Title: OPG159 Protein OPG159, Vaccinia virus

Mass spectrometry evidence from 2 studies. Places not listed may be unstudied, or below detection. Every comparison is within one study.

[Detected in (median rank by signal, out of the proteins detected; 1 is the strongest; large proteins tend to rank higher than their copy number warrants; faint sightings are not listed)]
- HFFF-TERT fibroblasts (Homo sapiens with Vaccinia virus)	rank 2000 of 7200 (1 study)

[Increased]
- vaccinia virus 4 h vs 18 h mock — human HFFF-TERT fibroblasts — 6.2× (n=3)
- vaccinia virus 6 h vs 18 h mock — human HFFF-TERT fibroblasts — 11× (n=3)
- vaccinia virus 8 h vs 18 h mock — human HFFF-TERT fibroblasts — 14× (n=3)
- vaccinia virus 12 h vs 18 h mock — human HFFF-TERT fibroblasts — 16× (n=3); this study has 2 more such comparisons
- vvDD-IL15 vaccinia virus infection vs mock — human PANC-1 pancreatic carcinoma cells — 4.9× (n=4)
- vvDD-IL2 vaccinia virus infection vs mock — human PANC-1 pancreatic carcinoma cells — 3.5× (n=4)